Rattus norvegicus Leucine zipper protein 1 (Luzp1) [Q9ESV1]

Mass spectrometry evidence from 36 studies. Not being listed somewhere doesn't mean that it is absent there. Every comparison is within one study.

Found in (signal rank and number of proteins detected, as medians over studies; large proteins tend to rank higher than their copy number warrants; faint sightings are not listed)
heart primordium — #1200 of 7200 (1 study)
hippocampus — #1300 of 5600 (5 studies, 990 to 2500)
bone marrow mesenchymal stromal cells — #1500 of 7300 (1 study)
plantaris muscle — #640 of 1100 (1 study)
cardiomyocytes — #1600 of 4700 (2 studies)
lateral septum — #1400 of 3800 (1 study)
PC12 cells — #1500 of 3900 (1 study)
cerebellar white matter — #1700 of 4900 (1 study)
astrocytes — #1500 of 3700 (1 study)
primitive heart tube — #2100 of 7100 (1 study)
R28 cells — #1800 of 4200 (1 study)
glomerulus — #2200 of 6200 (1 study)
cerebellum molecular layer — #2000 of 5100 (1 study)
spinal cord — #2400 of 5500 (4 studies, 1400 to 3100)
medial prefrontal cortex — #2200 of 4500 (1 study)
INS-1 832/13 cells — #2000 of 3200 (1 study)
frontal cortex — #3000 of 6700 (1 study)
kidney tubules — #2900 of 5900 (1 study)
INS-1E cells — #3800 of 10000 (1 study)
Sertoli cells — #2500 of 4400 (1 study)
lung — #3400 of 7600 (2 studies, 3400 to 3500)
spermatids — #2600 of 4200 (1 study)
heart — #3300 of 6500 (2 studies, 2500 to 4000)
trigeminal ganglion — #2800 of 4800 (1 study)
brain — #2600 of 3900 (3 studies, 1600 to 3400)
NR8383 cells — #3800 of 6000 (1 study)
kidney — #4500 of 7600 (2 studies, 4100 to 4900)
neurointermediate lobe of pituitary — #5200 of 7800 (1 study)

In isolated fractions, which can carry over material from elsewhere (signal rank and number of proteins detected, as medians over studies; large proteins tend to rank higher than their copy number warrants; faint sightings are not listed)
INS-1E cells, nucleus — #2500 of 9300 (1 study)
INS-1E cells, membranes — #2600 of 9300 (1 study)

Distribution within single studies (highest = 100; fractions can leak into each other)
fractions of INS-1E cells: nucleus 100, membranes 83, whole 52, cytoplasm 39

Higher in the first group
neonatal rat ventricular myocytes in culture; Tbx18 transduction vs GFP transduction: 1.4x (n=5)

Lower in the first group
hippocampus of 8.5-month-old male rats; NHE6 knockout vs wild type: 1.4x (n=7)

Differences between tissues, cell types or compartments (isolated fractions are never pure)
Rattus norvegicus INS-1E cells; cytoplasm vs total lysate: 1.7x lower (n=3)
Rattus norvegicus INS-1E cells; nucleus vs total lysate: 1.8x higher (n=3)

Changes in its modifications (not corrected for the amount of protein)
S612 phosphorylation (Q9ESV1): differentiated rat L6 myotubes; DNP vs untreated: 2x lower (n=4)
S612 phosphorylation (Q9ESV1): differentiated rat L6 myotubes; aripiprazole vs untreated: 1.6x lower (n=4)
S726 phosphorylation (Q9ESV1): differentiated rat L6 myotubes; DNP vs untreated: 3.1x lower (n=4)